## Neutral alpha-glucosidase AB (ganaba) in Danio rerio

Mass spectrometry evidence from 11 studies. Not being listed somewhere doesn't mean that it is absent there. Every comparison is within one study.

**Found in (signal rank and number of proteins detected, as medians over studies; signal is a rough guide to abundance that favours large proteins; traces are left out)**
PAC2 cells — rank 600 of 6400 (1 study)
embryo — rank 480 of 2700 (2 studies, 320 to 640)
gut — rank 260 of 480 (1 study)
gastrointestinal tract — rank 560 of 1700 (1 study)
liver — rank 1400 of 5200 (1 study)
larva — rank 1800 of 6000 (1 study)
larval trunk — rank 2000 of 5700 (1 study)
eye — rank 1500 of 2700 (1 study)
sperm — rank 2000 of 4700 (1 study)
endothelial cells — rank 1300 of 2000 (1 study)

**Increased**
day 28 (late stationary phase) vs day 4 (early exponential phase) — zebrafish PAC2 embryonic cell line cultured cells — 1.6x (n=3)
day 18 (early stationary phase) vs day 7 (mid-exponential phase) — zebrafish PAC2 embryonic cell line cultured cells — 1.5x (n=3)